== Proteome of CD31-sorted brain endothelial cells from Rab27a/b double-heterozygous mice (rows 1–365 of 730) ==

Endothelial cells were isolated from the brains of 3-month-old, tumor-free mice carrying one disrupted copy each of Rab27a and Rab27b. The cells were enriched by enzymatic dissociation, Percoll removal of myelin and debris, and fluorescence-activated sorting for the endothelial surface marker CD31, then lysed directly for mass spectrometry. Rab27a and Rab27b are small GTPases that control vesicle trafficking and secretion. These heterozygous animals serve as the Rab27-proficient control for mice lacking both genes.

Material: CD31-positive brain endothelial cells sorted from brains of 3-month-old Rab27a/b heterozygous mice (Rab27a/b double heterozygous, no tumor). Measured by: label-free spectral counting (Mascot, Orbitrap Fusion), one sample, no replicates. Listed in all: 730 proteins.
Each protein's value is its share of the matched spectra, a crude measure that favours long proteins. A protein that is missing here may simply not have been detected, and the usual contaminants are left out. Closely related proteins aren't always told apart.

Gene	Description	Abundance (%)
Sptan1	Spectrin alpha chain, non-erythrocytic 1	2.5
Actb	Actin, cytoplasmic 1	1.4
Tubb5	Tubulin beta-5 chain	0.95
Vcl	Vinculin	0.9
Actn4	Alpha-actinin-4	0.88
Hspa8	Heat shock cognate 71 kDa protein	0.84
Sptbn1	Spectrin beta chain, non-erythrocytic 1	0.82
Vim	Vimentin	0.76
Tuba1a	Tubulin alpha-1A chain	0.72
Hsp90ab1	Heat shock protein HSP 90-beta	0.7
Abcb1a	ATP-dependent translocase ABCB1	0.69
Plec	Plectin	0.62
Cltc	Clathrin heavy chain 1	0.59
Pdia3	Protein disulfide-isomerase A3	0.56
Hspa5	Endoplasmic reticulum chaperone BiP	0.56
Tln1	Talin-1	0.55
Iqgap1	Ras GTPase-activating-like protein IQGAP1	0.54
Msn	Moesin	0.54
Tjp1	Tight junction protein 1	0.53
Esyt1	Extended synaptotagmin-1	0.53
Dpysl2	Dihydropyrimidinase-related protein 2	0.51
Anxa3	Annexin A3	0.51
Anxa5	Annexin A5	0.49
Vcp	Transitional endoplasmic reticulum ATPase	0.48
Pkm	Pyruvate kinase PKM	0.48
Atp5f1b	ATP synthase F(1) complex catalytic subunit beta, mitochondrial	0.48
Aco2	Aconitate hydratase, mitochondrial	0.46
P4hb	Protein disulfide-isomerase	0.46
Tgm2	Protein-glutamine gamma-glutamyltransferase 2	0.44
Hsp90b1	Endoplasmin	0.44
Tkt	Transketolase	0.42
Mdh2	Malate dehydrogenase, mitochondrial	0.41
Hnrnpk	Heterogeneous nuclear ribonucleoprotein K	0.4
Hspa12b	Heat shock 70 kDa protein 12B	0.4
Gpd2	Glycerol-3-phosphate dehydrogenase, mitochondrial	0.4
H1-4	Histone H1.4	0.39
Eef2	Elongation factor 2	0.39
Eno1	Alpha-enolase	0.39
Pls3	Plastin-3	0.38
Aldh2	Aldehyde dehydrogenase, mitochondrial	0.38
Atp5f1a	ATP synthase F(1) complex subunit alpha, mitochondrial	0.37
Ppia	Peptidyl-prolyl cis-trans isomerase A	0.37
Ywhae	14-3-3 protein epsilon	0.37
Eef1a1	Elongation factor 1-alpha 1	0.36
Lmnb1	Lamin-B1	0.36
Gdi2	Rab GDP dissociation inhibitor beta	0.36
Gstm1	Glutathione S-transferase Mu 1	0.34
Anxa2	Annexin A2	0.33
Cavin1	Caveolae-associated protein 1	0.33
Ca2	Carbonic anhydrase 2	0.32
Tf	Serotransferrin	0.32
Ctnna1	Catenin alpha-1	0.32
H2bc4	Histone H2B type 1-C/E/G	0.32
Rps27a	Ubiquitin-ribosomal protein eS31 fusion protein	0.32
Slc3a2	Amino acid transporter heavy chain SLC3A2	0.31
Maoa	Amine oxidase [flavin-containing] A	0.31
Bcam	Basal cell adhesion molecule	0.3
Itgb1	Integrin beta-1	0.3
Calr	Calreticulin	0.3
Prdx1	Peroxiredoxin-1	0.3
Ywhaz	14-3-3 protein zeta/delta	0.3
H4c1	Histone H4	0.3
Nampt	Nicotinamide phosphoribosyltransferase	0.3
Hnrnpa2b1	Heterogeneous nuclear ribonucleoproteins A2/B1	0.29
Glud1	Glutamate dehydrogenase 1, mitochondrial	0.29
Ap2b1	AP-2 complex subunit beta	0.29
Vat1	Synaptic vesicle membrane protein VAT-1 homolog	0.29
Aldoa	Fructose-bisphosphate aldolase A	0.28
Ahnak	AHNAK nucleoprotein	0.28
Ncl	Nucleolin	0.28
Lmna	Prelamin-A/C	0.28
Itga6	Integrin alpha-6	0.28
Slc2a1	Solute carrier family 2, facilitated glucose transporter member 1	0.26
Gnai2	Guanine nucleotide-binding protein G(i) subunit alpha-2	0.26
Uba1	Ubiquitin-like modifier-activating enzyme 1	0.26
Taldo1	Transaldolase	0.26
Got2	Aspartate aminotransferase, mitochondrial	0.25
H2ac4	Histone H2A type 1-B	0.25
Cs	Citrate synthase, mitochondrial	0.25
Actn1	Alpha-actinin-1	0.25
Anxa6	Annexin A6	0.25
Hk1	Hexokinase-1	0.25
Slc25a5	ADP/ATP translocase 2	0.24
Lta4h	Leukotriene A-4 hydrolase	0.24
H3-3a	Histone H3.3	0.24
Ldha	L-lactate dehydrogenase A chain	0.24
Utrn	Utrophin	0.23
Bsg	Basigin	0.23
Nherf2	Na(+)/H(+) exchange regulatory cofactor NHE-RF2	0.23
Prdx2	Peroxiredoxin-2	0.23
Pdxk	Pyridoxal kinase	0.23
Akr1a1	Aldo-keto reductase family 1 member A1	0.23
Ganab	Neutral alpha-glucosidase AB	0.23
Gpi	Glucose-6-phosphate isomerase	0.22
Hspb1	Heat shock protein beta-1	0.22
Canx	Calnexin	0.22
Tagln2	Transgelin-2	0.22
Gapdh	Glyceraldehyde-3-phosphate dehydrogenase	0.22
Tpm3-rs7	Tropomyosin 3, related sequence 7	0.22
Flnb	Filamin-B	0.22
Atp1a1	Sodium/potassium-transporting ATPase subunit alpha-1	0.22
Rasip1	Ras-interacting protein 1	0.22
Tpm4	Tropomyosin alpha-4 chain	0.22
Tfrc	Transferrin receptor protein 1	0.22
Xdh	Xanthine dehydrogenase/oxidase	0.22
Calm1	Calmodulin-1	0.21
Lmnb2	Lamin-B2	0.21
Hadha	Trifunctional enzyme subunit alpha, mitochondrial	0.21
Hspd1	60 kDa heat shock protein, mitochondrial	0.21
Capn2	Calpain-2 catalytic subunit	0.21
Ctnnb1	Catenin beta-1	0.21
Ywhaq	14-3-3 protein theta	0.2
Hmgb1	High mobility group protein B1	0.2
Ahcy	Adenosylhomocysteinase	0.2
Tpi1	Triosephosphate isomerase	0.2
Gsta4	Glutathione S-transferase A4	0.2
Cmpk2	UMP-CMP kinase 2, mitochondrial	0.2
Samhd1	Deoxynucleoside triphosphate triphosphohydrolase SAMHD1	0.2
Lamb2	Laminin subunit beta-2	0.2
Psme1	Proteasome activator complex subunit 1	0.2
Ppp2r1a	Serine/threonine-protein phosphatase 2A 65 kDa regulatory subunit A alpha isoform	0.2
Acta2	Actin, aortic smooth muscle	0.18
Arhgdia	Rho GDP-dissociation inhibitor 1	0.18
Hnrnpf	Heterogeneous nuclear ribonucleoprotein F	0.18
Mdh1	Malate dehydrogenase, cytoplasmic	0.18
Ephx1	Epoxide hydrolase 1	0.18
Esyt2	Extended synaptotagmin-2	0.18
Wdr1	WD repeat-containing protein 1	0.18
Ddx5	Probable ATP-dependent RNA helicase DDX5	0.18
Ddx39b	Spliceosome RNA helicase Ddx39b	0.18
Dnm2	Dynamin-2	0.18
Hnrnpu	Heterogeneous nuclear ribonucleoprotein U	0.18
Vps35	Vacuolar protein sorting-associated protein 35	0.17
Flna	Filamin-A	0.17
Hsp90aa1	Heat shock protein HSP 90-alpha	0.17
Anp32a	Acidic leucine-rich nuclear phosphoprotein 32 family member A	0.17
Clic4	Chloride intracellular channel protein 4	0.17
Ehd4	EH domain-containing protein 4	0.17
Nsf	Vesicle-fusing ATPase	0.17
Rab11b	Ras-related protein Rab-11B	0.17
Cfl1	Cofilin-1	0.17
Pdia6	Protein disulfide-isomerase A6	0.17
Hip1	Huntingtin-interacting protein 1	0.17
Rap1b	Ras-related protein Rap-1b	0.17
Acadl	Long-chain specific acyl-CoA dehydrogenase, mitochondrial	0.17
Pgk1	Phosphoglycerate kinase 1	0.17
Hspa9	Stress-70 protein, mitochondrial	0.16
Cavin2	Caveolae-associated protein 2	0.16
Tmpo	Lamina-associated polypeptide 2, isoforms alpha/zeta	0.16
Arf1	ADP-ribosylation factor 1	0.16
Cdc42	Cell division control protein 42 homolog	0.15
Mapk3	Mitogen-activated protein kinase 3	0.15
Myl6	Myosin light polypeptide 6	0.15
Sod1	Superoxide dismutase [Cu-Zn]	0.15
Ptbp1	Polypyrimidine tract-binding protein 1	0.15
Rdx	Radixin	0.15
Ca1	Carbonic anhydrase 1	0.15
Hnrnpab	Heterogeneous nuclear ribonucleoprotein A/B	0.15
Isyna1	Inositol-3-phosphate synthase 1	0.15
Rps3	Small ribosomal subunit protein uS3	0.15
Spr	Sepiapterin reductase	0.15
Niban2	Protein Niban 2	0.15
Pgm2	Phosphopentomutase	0.15
Ogdh	2-oxoglutarate dehydrogenase complex component E1	0.15
Ap2a1	AP-2 complex subunit alpha-1	0.15
Prdx6	Peroxiredoxin-6	0.15
Eif4a1	Eukaryotic initiation factor 4A-I	0.14
Hspa4	Heat shock 70 kDa protein 4	0.14
Esam	Endothelial cell-selective adhesion molecule	0.14
Vdac1	Non-selective voltage-gated ion channel VDAC1	0.14
Cat	Catalase	0.14
Actr3	Actin-related protein 3	0.14
Serpinb9	Leukocyte elastase inhibitor	0.14
Calu	Calumenin	0.14
Hnrnpm	Heterogeneous nuclear ribonucleoprotein M	0.14
Septin2	Septin-2	0.14
Nme2	Nucleoside diphosphate kinase B	0.14
Etfb	Electron transfer flavoprotein subunit beta	0.14
H1-3	Histone H1.3	0.14
Ehd2	EH domain-containing protein 2	0.13
Fubp1	Far upstream element-binding protein 1	0.13
Eef1g	Elongation factor 1-gamma	0.13
Aldh9a1	4-trimethylaminobutyraldehyde dehydrogenase	0.13
Eogt	EGF domain-specific O-linked N-acetylglucosamine transferase	0.13
Gdi1	Rab GDP dissociation inhibitor alpha	0.13
Tns1	Tensin-1	0.13
Ca4	Carbonic anhydrase 4	0.13
Gm6793	Heterogeneous nuclear ribonucleoprotein A3	0.13
Serpinh1	Serpin H1	0.13
Sfpq	Splicing factor, proline- and glutamine-rich	0.13
Macroh2a1	Core histone macro-H2A.1	0.13
Crip2	Cysteine-rich protein 2	0.13
Kctd12	BTB/POZ domain-containing protein KCTD12	0.13
Srsf1	Serine/arginine-rich splicing factor 1	0.13
Kpnb1	Importin subunit beta-1	0.13
Rpsa	Small ribosomal subunit protein uS2	0.13
Ywhah	14-3-3 protein eta	0.13
Rab14	Ras-related protein Rab-14	0.13
Kif5b	Kinesin-1 heavy chain	0.13
Tubb4b	Tubulin beta-4B chain	0.13
Syncrip	Heterogeneous nuclear ribonucleoprotein Q	0.13
Rhoa	Transforming protein RhoA	0.13
Uqcrc2	Cytochrome b-c1 complex subunit 2, mitochondrial	0.13
Septin11	Septin-11	0.13
Palm	Paralemmin-1	0.13
Ckb	Creatine kinase B-type	0.13
Cct8	T-complex protein 1 subunit theta	0.13
Podxl	Podocalyxin	0.13
Ppib	Peptidyl-prolyl cis-trans isomerase B	0.11
Anxa4	Annexin A4	0.11
Slc25a4	ADP/ATP translocase 1	0.11
Gnb1	Guanine nucleotide-binding protein G(I)/G(S)/G(T) subunit beta-1	0.11
Ak3	GTP:AMP phosphotransferase AK3, mitochondrial	0.11
Slc7a5	Large neutral amino acids transporter small subunit 1	0.11
Parvb	Beta-parvin	0.11
Cndp2	Cytosolic non-specific dipeptidase	0.11
Pfn1	Profilin-1	0.11
Ctnnd1	Catenin delta-1	0.11
Acaa2	3-ketoacyl-CoA thiolase, mitochondrial	0.11
Sorbs1	Sorbin and SH3 domain-containing protein 1	0.11
Myh9	Myosin-9	0.11
Nes	Nestin	0.11
Uqcrc1	Cytochrome b-c1 complex subunit 1, mitochondrial	0.11
Ran	GTP-binding nuclear protein Ran	0.11
Cdh5	Cadherin-5	0.11
Dctn2	Dynactin subunit 2	0.11
Pcbp1	Poly(rC)-binding protein 1	0.11
Septin7	Septin-7	0.1
Gpx1	Glutathione peroxidase 1	0.1
Acadm	Medium-chain specific acyl-CoA dehydrogenase, mitochondrial	0.1
Pebp1	Phosphatidylethanolamine-binding protein 1	0.1
Ywhab	14-3-3 protein beta/alpha	0.1
Myl12b	Myosin regulatory light chain 12B	0.1
Acat1	Acetyl-CoA acetyltransferase, mitochondrial	0.1
Capns1	Calpain small subunit 1	0.1
Abcg2	Broad substrate specificity ATP-binding cassette transporter ABCG2	0.1
Clic1	Chloride intracellular channel protein 1	0.1
Rab1b	Ras-related protein Rab-1B	0.1
Rnpep	Aminopeptidase B	0.1
Serpinb6	Serpin B6	0.1
Capza2	F-actin-capping protein subunit alpha-2	0.1
Synm	Synemin	0.1
Ddc	Aromatic-L-amino-acid decarboxylase	0.1
Ppp1ca	Serine/threonine-protein phosphatase PP1-alpha catalytic subunit	0.1
Pdcd6ip	Programmed cell death 6-interacting protein	0.1
Hp1bp3	Heterochromatin protein 1-binding protein 3	0.1
Nos3	Nitric oxide synthase 3	0.1
Pdia4	Protein disulfide-isomerase A4	0.1
Tjp2	Tight junction protein 2	0.1
Fermt2	Fermitin family homolog 2	0.1
Rpn1	Dolichyl-diphosphooligosaccharide--protein glycosyltransferase subunit 1	0.1
Rack1	Small ribosomal subunit protein RACK1	0.092
Vdac2	Non-selective voltage-gated ion channel VDAC2	0.092
Hnrnpl	Heterogeneous nuclear ribonucleoprotein L	0.092
Hyou1	Hypoxia up-regulated protein 1	0.092
Sdha	Succinate dehydrogenase [ubiquinone] flavoprotein subunit, mitochondrial	0.092
Pecam1	Platelet endothelial cell adhesion molecule	0.092
Hmgcs2	Hydroxymethylglutaryl-CoA synthase, mitochondrial	0.092
St13	Hsc70-interacting protein	0.092
Sri	Sorcin	0.092
Usp5	Ubiquitin carboxyl-terminal hydrolase 5	0.092
Rras	Ras-related protein R-Ras	0.092
H1-5	Histone H1.5	0.092
Ddx17	Probable ATP-dependent RNA helicase DDX17	0.092
Ube2n	Ubiquitin-conjugating enzyme E2 N	0.092
Erap1	Endoplasmic reticulum aminopeptidase 1	0.092
Capzb	F-actin-capping protein subunit beta	0.092
Pnp	Purine nucleoside phosphorylase	0.092
Hnrnpd	Heterogeneous nuclear ribonucleoprotein D0	0.092
Psma7	Proteasome subunit alpha type-7	0.092
Hsd17b11	Estradiol 17-beta-dehydrogenase 11	0.092
Pdhb	Pyruvate dehydrogenase E1 component subunit beta, mitochondrial	0.092
Etfa	Electron transfer flavoprotein subunit alpha, mitochondrial	0.092
Pgm5	Phosphoglucomutase-like protein 5	0.092
Cand1	Cullin-associated NEDD8-dissociated protein 1	0.092
Itga1	Integrin alpha-1	0.092
Lbr	Delta(14)-sterol reductase LBR	0.092
Cct2	T-complex protein 1 subunit beta	0.092
Acadvl	Very long-chain specific acyl-CoA dehydrogenase, mitochondrial	0.092
Cap1	Adenylyl cyclase-associated protein 1	0.092
Atp2a2	Sarcoplasmic/endoplasmic reticulum calcium ATPase 2	0.092
Capg	Macrophage-capping protein	0.092
Anxa11	Annexin A11	0.092
Entpd1	Ectonucleoside triphosphate diphosphohydrolase 1	0.08
Cd2ap	CD2-associated protein	0.08
Akr1b1	Aldo-keto reductase family 1 member B1	0.08
Cav1	Caveolin-1	0.08
Adk	Adenosine kinase	0.08
Hpcal1	Hippocalcin-like protein 1	0.08
S100a13	Protein S100-A13	0.08
Prdx5	Peroxiredoxin-5, mitochondrial	0.08
Rsu1	Ras suppressor protein 1	0.08
Cpne1	Copine-1	0.08
Cyp2d22	Cytochrome P450	0.08
Cyb5r3	NADH-cytochrome b5 reductase 3	0.08
Kank3	KN motif and ankyrin repeat domain-containing protein 3	0.08
Rab5c	Ras-related protein Rab-5C	0.08
Actr1a	Alpha-centractin	0.08
H1-0	Histone H1.0	0.08
Ndrg1	Protein NDRG1	0.08
Park7	Parkinson disease protein 7 homolog	0.08
Anxa7	Annexin A7	0.08
Rps4x	Small ribosomal subunit protein eS4	0.08
Cbx3	Chromobox protein homolog 3	0.08
Alpl	Alkaline phosphatase, tissue-nonspecific isozyme	0.08
Gnas	Guanine nucleotide-binding protein G(s) subunit alpha isoforms XLas	0.08
Ap1b1	AP-1 complex subunit beta-1	0.08
Rplp0	Large ribosomal subunit protein uL10	0.08
Pabpc1	Polyadenylate-binding protein 1	0.08
Hdgf	Hepatoma-derived growth factor	0.08
Pitpna	Phosphatidylinositol transfer protein alpha isoform	0.08
Cct3	T-complex protein 1 subunit gamma	0.08
Hnrnpul2	Heterogeneous nuclear ribonucleoprotein U-like protein 2	0.08
Stip1	Stress-induced-phosphoprotein 1	0.08
Sfxn3	Sideroflexin-3	0.08
Nsfl1c	NSFL1 cofactor p47	0.08
Pgam1	Phosphoglycerate mutase 1	0.08
Pgd	6-phosphogluconate dehydrogenase, decarboxylating	0.08
Cyb5b	Cytochrome b5 type B	0.08
Srsf3	Serine/arginine-rich splicing factor 3	0.08
Snx1	Sorting nexin-1	0.08
Dld	Dihydrolipoyl dehydrogenase, mitochondrial	0.08
Afdn	Afadin	0.069
Dstn	Destrin	0.069
Add1	Alpha-adducin	0.069
Uba2	SUMO-activating enzyme subunit 2	0.069
Gstp1	Glutathione S-transferase P 1	0.069
Nudc	Nuclear migration protein nudC	0.069
Hprt1	Hypoxanthine-guanine phosphoribosyltransferase	0.069
Dnpep	Aspartyl aminopeptidase	0.069
Hmgb2	High mobility group protein B2	0.069
Ddt	D-dopachrome decarboxylase	0.069
Impa1	Inositol monophosphatase 1	0.069
Bpgm	Bisphosphoglycerate mutase	0.069
Icam2	Intercellular adhesion molecule 2	0.069
Rac1	Ras-related C3 botulinum toxin substrate 1	0.069
Elavl1	ELAV-like protein 1	0.069
Fh	Fumarate hydratase, mitochondrial	0.069
Cltb	Clathrin light chain B	0.069
Endod1	Endonuclease domain-containing 1 protein	0.069
Erp44	Endoplasmic reticulum resident protein 44	0.069
Dusp3	Dual specificity protein phosphatase 3	0.069
Set	Protein SET	0.069
Sarnp	SAP domain-containing ribonucleoprotein	0.069
Palmd	Palmdelphin	0.069
Gbp9	Guanylate-binding protein 9	0.069
Ddah2	Putative hydrolase DDAH2	0.069
Blvrb	Flavin reductase (NADPH)	0.069
Khsrp	Far upstream element-binding protein 2	0.069
Rbbp4	Histone-binding protein RBBP4	0.069
Xpo1	Exportin-1	0.069
Copa	Coatomer subunit alpha	0.069
Matr3	Matrin-3	0.069
Appl1	DCC-interacting protein 13-alpha	0.069
Rnh1	Ribonuclease inhibitor	0.069
Atp5f1c	ATP synthase F(1) complex subunit gamma, mitochondrial	0.069
Tardbp	TAR DNA-binding protein 43	0.069
Glod4	Glyoxalase domain-containing protein 4	0.069
Tpm2	Tropomyosin beta chain	0.069
Gatm	Glycine amidinotransferase, mitochondrial	0.069
Etfdh	Electron transfer flavoprotein-ubiquinone oxidoreductase, mitochondrial	0.069
Add3	Gamma-adducin	0.069
Rab7a	Ras-related protein Rab-7a	0.069
Cbr1	Carbonyl reductase [NADPH] 1	0.069
Por	NADPH--cytochrome P450 reductase	0.069

The blood-brain barrier efflux pump Abcb1a (P-glycoprotein) and the tight junction scaffold Tjp1 (ZO-1) rank high, and the endothelial-enriched chaperone Hspa12b is also detected at a lower rank. These fit a brain microvascular identity. The rest of the top is mostly cortical cytoskeleton and adhesion proteins such as spectrins, vinculin, talin and alpha-actinin-4. Values are each protein's percentage share of total spectra, not absolute amounts. Because the cells were sorted from freshly dissociated brain, some material from other brain cells or blood may also be present.